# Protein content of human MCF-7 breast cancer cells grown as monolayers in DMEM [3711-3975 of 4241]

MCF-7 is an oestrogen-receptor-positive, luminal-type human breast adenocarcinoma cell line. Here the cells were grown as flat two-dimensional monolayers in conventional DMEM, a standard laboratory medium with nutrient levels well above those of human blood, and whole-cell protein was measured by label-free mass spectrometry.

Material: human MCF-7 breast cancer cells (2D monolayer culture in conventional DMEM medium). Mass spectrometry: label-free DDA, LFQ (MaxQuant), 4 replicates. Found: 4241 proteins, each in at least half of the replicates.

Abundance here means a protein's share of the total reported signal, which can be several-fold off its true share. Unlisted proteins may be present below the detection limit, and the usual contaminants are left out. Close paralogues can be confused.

3711. CALCOCO2 – Calcium-binding and coiled-coil domain-containing protein 2 | 13 ppm
3712. MED14 – Mediator of RNA polymerase II transcription subunit 14 | 13 ppm
3713. ARHGAP12 – Rho GTPase-activating protein 12 | 13 ppm
3714. MIDEAS – Mitotic deacetylase-associated SANT domain protein | 13 ppm
3715. ARL15 – ADP-ribosylation factor-like protein 15 | 13 ppm
3716. MT-ND4 – NADH-ubiquinone oxidoreductase chain 4 | 13 ppm
3717. DENND10/DENND10P1 – DENN domain-containing protein 10 | 13 ppm
3718. PKP4 – Plakophilin-4 | 13 ppm
3719. ZNG1A/ZNG1B/ZNG1E/… – Zinc-regulated GTPase metalloprotein activator 1A | 13 ppm
3720. PIGU – GPI-anchor transamidase component PIGU | 13 ppm
3721. CAMK2D – Calcium/calmodulin-dependent protein kinase type II subunit delta | 13 ppm
3722. PPAN – Suppressor of SWI4 1 homolog | 13 ppm
3723. PPP1R9B – Neurabin-2 | 13 ppm
3724. MED15 – Mediator of RNA polymerase II transcription subunit 15 | 13 ppm
3725. INTS5 – Integrator complex subunit 5 | 13 ppm
3726. AGAP3 – Arf-GAP with GTPase, ANK repeat and PH domain-containing protein 3 | 13 ppm
3727. RCE1 – CAAX prenyl protease 2 | 13 ppm
3728. AAMDC – Mth938 domain-containing protein | 13 ppm
3729. UBAP2 – Ubiquitin-associated protein 2 | 13 ppm
3730. XPO4 – Exportin-4 | 13 ppm
3731. SLC26A2 – Sulfate transporter | 13 ppm
3732. RNF7 – RING-box protein 2 | 13 ppm
3733. PPM1E – Protein phosphatase 1E | 13 ppm
3734. PI4KA – Phosphatidylinositol 4-kinase alpha | 13 ppm
3735. PTPRK – Receptor-type tyrosine-protein phosphatase kappa | 13 ppm
3736. MADD – MAP kinase-activating death domain protein | 13 ppm
3737. EPS8 – Epidermal growth factor receptor kinase substrate 8 | 13 ppm
3738. ANAPC5 – Anaphase-promoting complex subunit 5 | 13 ppm
3739. MRGBP – MRG/MORF4L-binding protein | 13 ppm
3740. DAAM1 – Disheveled-associated activator of morphogenesis 1 | 13 ppm
3741. TRIP4 – Activating signal cointegrator 1 | 13 ppm
3742. SRGAP1 – SLIT-ROBO Rho GTPase-activating protein 1 | 13 ppm
3743. RPP38 – Ribonuclease P protein subunit p38 | 13 ppm
3744. NAXD – ATP-dependent (S)-NAD(P)H-hydrate dehydratase | 13 ppm
3745. INTS14 – Integrator complex subunit 14 | 13 ppm
3746. PARD3 – Partitioning defective 3 homolog | 13 ppm
3747. D2HGDH – D-2-hydroxyglutarate dehydrogenase, mitochondrial | 13 ppm
3748. PALS1 – Protein PALS1 | 13 ppm
3749. FANCI – Fanconi anemia group I protein | 13 ppm
3750. TMEM168 – Transmembrane protein 168 | 13 ppm
3751. SAMD1 – Sterile alpha motif domain-containing protein 1 | 13 ppm
3752. PPP6R1 – Serine/threonine-protein phosphatase 6 regulatory subunit 1 | 13 ppm
3753. LMAN2L – VIP36-like protein | 13 ppm
3754. PTDSS1 – Phosphatidylserine synthase 1 | 13 ppm
3755. CDC26 – Anaphase-promoting complex subunit CDC26 | 13 ppm
3756. RFX1 – MHC class II regulatory factor RFX1 | 13 ppm
3757. PTK2 – Focal adhesion kinase 1 | 13 ppm
3758. TIMM10B – Mitochondrial import inner membrane translocase subunit Tim10 B | 13 ppm
3759. SIRT1 – NAD-dependent protein deacetylase sirtuin-1 | 13 ppm
3760. SUOX – Sulfite oxidase, mitochondrial | 13 ppm
3761. IGBP1 – Immunoglobulin-binding protein 1 | 13 ppm
3762. ATPAF2 – ATP synthase mitochondrial F1 complex assembly factor 2 | 12 ppm
3763. ARHGAP10 – Rho GTPase-activating protein 10 | 12 ppm
3764. GFM2 – Ribosome-releasing factor 2, mitochondrial | 12 ppm
3765. TMEM120A – Transmembrane protein 120A | 12 ppm
3766. TEX2 – Testis-expressed protein 2 | 12 ppm
3767. MRM3 – rRNA methyltransferase 3, mitochondrial | 12 ppm
3768. FSCN1 – Fascin | 12 ppm
3769. CYP1A1 – Cytochrome P450 1A1 | 12 ppm
3770. DCTD – Deoxycytidylate deaminase | 12 ppm
3771. ISCA2 – Iron-sulfur cluster assembly 2 homolog, mitochondrial | 12 ppm
3772. COMMD5 – COMM domain-containing protein 5 | 12 ppm
3773. FNBP1L – Formin-binding protein 1-like | 12 ppm
3774. SH3BGRL – Adapter SH3BGRL | 12 ppm
3775. RFX5 – DNA-binding protein RFX5 | 12 ppm
3776. APPL2 – DCC-interacting protein 13-beta | 12 ppm
3777. COQ8A – Atypical kinase COQ8A, mitochondrial | 12 ppm
3778. KIAA1217 – Sickle tail protein homolog | 12 ppm
3779. FHIP2A – FHF complex subunit HOOK interacting protein 2A | 12 ppm
3780. POLR1A – DNA-directed RNA polymerase I subunit RPA1 | 12 ppm
3781. ANAPC1 – Anaphase-promoting complex subunit 1 | 12 ppm
3782. EPHB3 – Ephrin type-B receptor 3 | 12 ppm
3783. LZTFL1 – Leucine zipper transcription factor-like protein 1 | 12 ppm
3784. CHD2 – Chromodomain-helicase-DNA-binding protein 2 | 12 ppm
3785. NAA35 – N-alpha-acetyltransferase 35, NatC auxiliary subunit | 12 ppm
3786. RAF1 – RAF proto-oncogene serine/threonine-protein kinase | 12 ppm
3787. HGH1 – Protein HGH1 homolog | 12 ppm
3788. AHCYL2 – Adenosylhomocysteinase 3 | 12 ppm
3789. ANAPC7 – Anaphase-promoting complex subunit 7 | 12 ppm
3790. RFC1 – Replication factor C subunit 1 | 12 ppm
3791. ARAP1 – Arf-GAP with Rho-GAP domain, ANK repeat and PH domain-containing protein 1 | 12 ppm
3792. FBXL18 – F-box/LRR-repeat protein 18 | 12 ppm
3793. UBQLN2 – Ubiquilin-2 | 12 ppm
3794. BCL2L13 – Bcl-2-like protein 13 | 12 ppm
3795. ZNF830 – Zinc finger protein 830 | 12 ppm
3796. KIFC1 – Kinesin-like protein KIFC1 | 12 ppm
3797. MOCS3 – Adenylyltransferase and sulfurtransferase MOCS3 | 12 ppm
3798. IPO8 – Importin-8 | 12 ppm
3799. CHD3 – Chromodomain-helicase-DNA-binding protein 3 | 12 ppm
3800. RUSF1 – RUS family member 1 | 12 ppm
3801. ANXA9 – Annexin A9 | 12 ppm
3802. MTHFSD – Methenyltetrahydrofolate synthase domain-containing protein | 12 ppm
3803. DGKZ – Diacylglycerol kinase zeta | 12 ppm
3804. PPM1F – Protein phosphatase 1F | 12 ppm
3805. SLC25A17 – Peroxisomal membrane protein PMP34 | 12 ppm
3806. PLCB4 – 1-phosphatidylinositol 4,5-bisphosphate phosphodiesterase beta-4 | 12 ppm
3807. PDE4DIP – Myomegalin | 12 ppm
3808. USP13 – Ubiquitin carboxyl-terminal hydrolase 13 | 12 ppm
3809. NDUFAF7 – Protein arginine methyltransferase NDUFAF7, mitochondrial | 12 ppm
3810. STX10 – Syntaxin-10 | 12 ppm
3811. STAU2 – Double-stranded RNA-binding protein Staufen homolog 2 | 12 ppm
3812. ZHX2 – Zinc fingers and homeoboxes protein 2 | 12 ppm
3813. GGA1 – ADP-ribosylation factor-binding protein GGA1 | 12 ppm
3814. SEC24D – Protein transport protein Sec24D | 12 ppm
3815. SMYD3 – Histone-lysine N-methyltransferase SMYD3 | 12 ppm
3816. MAP2K4 – Dual specificity mitogen-activated protein kinase kinase 4 | 12 ppm
3817. USP3 – Ubiquitin carboxyl-terminal hydrolase 3 | 12 ppm
3818. RBM5 – RNA-binding protein 5 | 12 ppm
3819. MIA2 – Melanoma inhibitory activity protein 2 | 12 ppm
3820. UAP1 – UDP-N-acetylhexosamine pyrophosphorylase | 12 ppm
3821. ELP2 – Elongator complex protein 2 | 12 ppm
3822. VPS13C – Intermembrane lipid transfer protein VPS13C | 12 ppm
3823. CEP43 – Centrosomal protein 43 | 12 ppm
3824. RSBN1 – Lysine-specific demethylase 9 | 12 ppm
3825. INTS1 – Integrator complex subunit 1 | 12 ppm
3826. TCAF2 – TRPM8 channel-associated factor 2 | 12 ppm
3827. WFS1 – Wolframin | 12 ppm
3828. CHMP2B – Charged multivesicular body protein 2b | 12 ppm
3829. B2M – Beta-2-microglobulin | 12 ppm
3830. FARP1 – FERM, ARHGEF and pleckstrin domain-containing protein 1 | 12 ppm
3831. BCKDHB – 2-oxoisovalerate dehydrogenase subunit beta, mitochondrial | 11 ppm
3832. RMC1 – Regulator of MON1-CCZ1 complex | 11 ppm
3833. ERCC2 – General transcription and DNA repair factor IIH helicase subunit XPD | 11 ppm
3834. HIF1AN – Hypoxia-inducible factor 1-alpha inhibitor | 11 ppm
3835. PPIL4 – Peptidyl-prolyl cis-trans isomerase-like 4 | 11 ppm
3836. RREB1 – Ras-responsive element-binding protein 1 | 11 ppm
3837. SZRD1 – SUZ RNA-binding domain-containing | 11 ppm
3838. EPB41 – Protein 4.1 | 11 ppm
3839. RB1 – Retinoblastoma-associated protein | 11 ppm
3840. CD58 – Lymphocyte function-associated antigen 3 | 11 ppm
3841. OTUD7B – OTU domain-containing protein 7B | 11 ppm
3842. CMSS1 – Protein CMSS1 | 11 ppm
3843. NTAQ1 – Protein N-terminal glutamine amidohydrolase | 11 ppm
3844. EIF4ENIF1 – Eukaryotic translation initiation factor 4E transporter | 11 ppm
3845. SAYSD1 – SAYSvFN domain-containing protein 1 | 11 ppm
3846. TASOR – Protein TASOR | 11 ppm
3847. INTS9 – Integrator complex subunit 9 | 11 ppm
3848. CHMP7 – Charged multivesicular body protein 7 | 11 ppm
3849. CCDC59 – Thyroid transcription factor 1-associated protein 26 | 11 ppm
3850. IER3IP1 – Immediate early response 3-interacting protein 1 | 11 ppm
3851. MTHFS – 5-formyltetrahydrofolate cyclo-ligase | 11 ppm
3852. ZNF800 – Zinc finger protein 800 | 11 ppm
3853. PHIP – PH-interacting protein | 11 ppm
3854. GLA – Alpha-galactosidase A | 11 ppm
3855. RAB29/RAB38/RAB32 – Ras-related protein Rab-7L1 | 11 ppm
3856. TRIM32 – E3 ubiquitin-protein ligase TRIM32 | 11 ppm
3857. WDR89 – WD repeat-containing protein 89 | 11 ppm
3858. SCPEP1 – Retinoid-inducible serine carboxypeptidase | 11 ppm
3859. PRIM1 – DNA primase small subunit | 11 ppm
3860. NMNAT1 – Nicotinamide/nicotinic acid mononucleotide adenylyltransferase 1 | 11 ppm
3861. Kdelr2 – ER lumen protein-retaining receptor 2 | 11 ppm
3862. HSD17B8 – (3R)-3-hydroxyacyl-CoA dehydrogenase | 11 ppm
3863. CHST14 – Carbohydrate sulfotransferase 14 | 11 ppm
3864. FAM234A – Protein FAM234A | 11 ppm
3865. USP47 – Ubiquitin carboxyl-terminal hydrolase 47 | 11 ppm
3866. NOL7 – U3 small nucleolar RNA-associated protein NOL7 | 11 ppm
3867. OAS3 – 2'-5'-oligoadenylate synthase 3 | 11 ppm
3868. CETN3 – Centrin-3 | 11 ppm
3869. BLOC1S2 – Biogenesis of lysosome-related organelles complex 1 subunit 2 | 11 ppm
3870. TRMT61A – tRNA (adenine(58)-N(1))-methyltransferase catalytic subunit TRMT61A | 11 ppm
3871. RALGAPA1 – Ral GTPase-activating protein subunit alpha-1 | 11 ppm
3872. ACAD8 – Isobutyryl-CoA dehydrogenase, mitochondrial | 11 ppm
3873. YJU2 – Splicing factor YJU2 | 11 ppm
3874. ERBIN – Erbin | 11 ppm
3875. CASZ1 – Zinc finger protein castor homolog 1 | 11 ppm
3876. DCAKD – Dephospho-CoA kinase domain-containing protein | 11 ppm
3877. SLC7A1 – High affinity cationic amino acid transporter 1 | 11 ppm
3878. DAGLB – Diacylglycerol lipase-beta | 11 ppm
3879. DHX8 – ATP-dependent RNA helicase DHX8 | 11 ppm
3880. DCUN1D5 – DCN1-like protein 5 | 11 ppm
3881. DTX3L – E3 ubiquitin-protein ligase DTX3L | 11 ppm
3882. MYO9B – Unconventional myosin-IXb | 11 ppm
3883. POLG2 – DNA polymerase subunit gamma-2 | 11 ppm
3884. BTAF1 – TATA-binding protein-associated factor 172 | 11 ppm
3885. GINS3 – DNA replication complex GINS protein PSF3 | 11 ppm
3886. ENOSF1 – Mitochondrial enolase superfamily member 1 | 10 ppm
3887. SPNS1 – Protein spinster homolog 1 | 10 ppm
3888. FAAH – Fatty-acid amide hydrolase 1 | 10 ppm
3889. GCC1 – GRIP and coiled-coil domain-containing protein 1 | 10 ppm
3890. APOOL – MICOS complex subunit MIC27 | 10 ppm
3891. RPF1 – Ribosome production factor 1 | 10 ppm
3892. MED23 – Mediator of RNA polymerase II transcription subunit 23 | 10 ppm
3893. CTU2 – Cytoplasmic tRNA 2-thiolation protein 2 | 10 ppm
3894. RNASEH2B – Ribonuclease H2 subunit B | 10 ppm
3895. ARL2BP – ADP-ribosylation factor-like protein 2-binding protein | 10 ppm
3896. MON1B – Vacuolar fusion protein MON1 homolog B | 10 ppm
3897. TUBA4A – Tubulin alpha-4A chain | 10 ppm
3898. ZMYM3 – Zinc finger MYM-type protein 3 | 10 ppm
3899. TAF9/TAF9B – Transcription initiation factor TFIID subunit 9 | 10 ppm
3900. ARHGAP5 – Rho GTPase-activating protein 5 | 10 ppm
3901. EHD3 – EH domain-containing protein 3 | 10 ppm
3902. RMND5A – E3 ubiquitin-protein transferase RMND5A | 10 ppm
3903. NTHL1 – Endonuclease III-like protein 1 | 10 ppm
3904. REL – Proto-oncogene c-Rel | 10 ppm
3905. MECP2 – Methyl-CpG-binding protein 2 | 10 ppm
3906. CLASP1 – CLIP-associating protein 1 | 10 ppm
3907. IBA57 – Iron-sulfur cluster assembly factor IBA57, mitochondrial | 10 ppm
3908. RINT1 – RAD50-interacting protein 1 | 10 ppm
3909. DNAAF10 – Dynein axonemal assembly factor 10 | 10 ppm
3910. ARHGEF10L – Rho guanine nucleotide exchange factor 10-like protein | 10 ppm
3911. UIMC1 – BRCA1-A complex subunit RAP80 | 10 ppm
3912. GLS – Glutaminase kidney isoform, mitochondrial | 10 ppm
3913. PKN2 – Serine/threonine-protein kinase N2 | 10 ppm
3914. C2orf49 – Ashwin | 10 ppm
3915. EIF4G3 – Eukaryotic translation initiation factor 4 gamma 3 | 10 ppm
3916. HIRIP3 – HIRA-interacting protein 3 | 10 ppm
3917. CSTF2T – Cleavage stimulation factor subunit 2 tau variant | 10 ppm
3918. ZNF148 – Zinc finger protein 148 | 10 ppm
3919. UPF3B – Regulator of nonsense transcripts 3B | 10 ppm
3920. PPP1R21 – Protein phosphatase 1 regulatory subunit 21 | 10 ppm
3921. ATP6V0A2 – V-type proton ATPase 116 kDa subunit a 2 | 10 ppm
3922. RBFOX2/RBFOX1 – RNA binding protein fox-1 homolog 2 | 10 ppm
3923. FYTTD1 – UAP56-interacting factor | 10 ppm
3924. TOR3A – Torsin-3A | 10 ppm
3925. RBPMS – RNA-binding protein with multiple splicing | 9.9 ppm
3926. MAEA – E3 ubiquitin-protein transferase MAEA | 9.8 ppm
3927. SELENOF – Selenoprotein F | 9.8 ppm
3928. CNOT10 – CCR4-NOT transcription complex subunit 10 | 9.8 ppm
3929. TERF2 – Telomeric repeat-binding factor 2 | 9.8 ppm
3930. MYL6B – Myosin light chain 6B | 9.8 ppm
3931. ECE1 – Endothelin-converting enzyme 1 | 9.7 ppm
3932. MARS2 – Methionine--tRNA ligase, mitochondrial | 9.7 ppm
3933. PECR – Peroxisomal trans-2-enoyl-CoA reductase | 9.7 ppm
3934. DOCK6 – Dedicator of cytokinesis protein 6 | 9.7 ppm
3935. INTS4 – Integrator complex subunit 4 | 9.7 ppm
3936. HSD17B11 – Estradiol 17-beta-dehydrogenase 11 | 9.7 ppm
3937. ERI3 – ERI1 exoribonuclease 3 | 9.7 ppm
3938. SH3BP1 – SH3 domain-binding protein 1 | 9.7 ppm
3939. REPS1 – RalBP1-associated Eps domain-containing protein 1 | 9.6 ppm
3940. MORF4L2 – Mortality factor 4-like protein 2 | 9.6 ppm
3941. SNX17 – Sorting nexin-17 | 9.6 ppm
3942. ZFAND3 – AN1-type zinc finger protein 3 | 9.6 ppm
3943. PRKD2 – Serine/threonine-protein kinase D2 | 9.6 ppm
3944. NBEAL2 – Neurobeachin-like protein 2 | 9.6 ppm
3945. GRK6 – G protein-coupled receptor kinase 6 | 9.5 ppm
3946. MACF1 – Microtubule-actin cross-linking factor 1, isoforms 1/2/3/4/5 | 9.5 ppm
3947. KIF21A – Kinesin-like protein KIF21A | 9.5 ppm
3948. EPB41L1 – Band 4.1-like protein 1 | 9.5 ppm
3949. ARHGAP18 – Rho GTPase-activating protein 18 | 9.4 ppm
3950. PMS2 – Mismatch repair endonuclease PMS2 | 9.4 ppm
3951. PATJ – InaD-like protein | 9.4 ppm
3952. DPY19L1 – Protein C-mannosyl-transferase DPY19L1 | 9.4 ppm
3953. SDCBP – Syntenin-1 | 9.4 ppm
3954. AMDHD2 – N-acetylglucosamine-6-phosphate deacetylase | 9.4 ppm
3955. RNF121 – E3 ubiquitin ligase RNF121 | 9.4 ppm
3956. ZNF512B – Zinc finger protein 512B | 9.3 ppm
3957. GMEB1 – Glucocorticoid modulatory element-binding protein 1 | 9.3 ppm
3958. USP48 – Ubiquitin carboxyl-terminal hydrolase 48 | 9.2 ppm
3959. KIN – DNA/RNA-binding protein KIN17 | 9.2 ppm
3960. PCF11 – Pre-mRNA cleavage complex 2 protein Pcf11 | 9.2 ppm
3961. SLC25A19 – Mitochondrial thiamine pyrophosphate carrier | 9.2 ppm
3962. CIAO2A – Cytosolic iron-sulfur assembly component 2A | 9.1 ppm
3963. PKIB – cAMP-dependent protein kinase inhibitor beta | 9.1 ppm
3964. ARFGEF3 – Brefeldin A-inhibited guanine nucleotide-exchange protein 3 | 9.1 ppm
3965. WDR7 – WD repeat-containing protein 7 | 9.1 ppm
3966. LTN1 – E3 ubiquitin-protein ligase listerin | 9 ppm
3967. ENDOD1 – Endonuclease domain-containing 1 protein | 9 ppm
3968. SETD1A – Histone-lysine N-methyltransferase SETD1A | 9 ppm
3969. CHD6 – Chromodomain-helicase-DNA-binding protein 6 | 9 ppm
3970. Tab1 – TGF-beta-activated kinase 1 and MAP3K7-binding protein 1 | 9 ppm
3971. PHF10 – PHD finger protein 10 | 9 ppm
3972. USP4 – Ubiquitin carboxyl-terminal hydrolase 4 | 9 ppm
3973. TDP1 – Tyrosyl-DNA phosphodiesterase 1 | 9 ppm
3974. GLMN – Glomulin | 9 ppm
3975. ITSN2 – Intersectin-2 | 9 ppm